## AP3B2 (AP-3 complex subunit beta), Macaca mulatta [F6Y1H5]

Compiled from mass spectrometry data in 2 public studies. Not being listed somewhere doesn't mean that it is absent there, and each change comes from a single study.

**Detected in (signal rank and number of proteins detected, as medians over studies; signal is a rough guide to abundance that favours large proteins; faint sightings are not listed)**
* supramarginal gyrus  no. 840 of 6200 (1 study)
* superior temporal gyrus  no. 840 of 6000 (1 study)
* hippocampus  no. 930 of 5800 (1 study)
* hypothalamus  no. 1100 of 6100 (1 study)
* frontal pole  no. 1200 of 6000 (1 study)
* entorhinal cortex  no. 610 of 1300 (1 study)
* pituitary gland  no. 2300 of 7200 (1 study)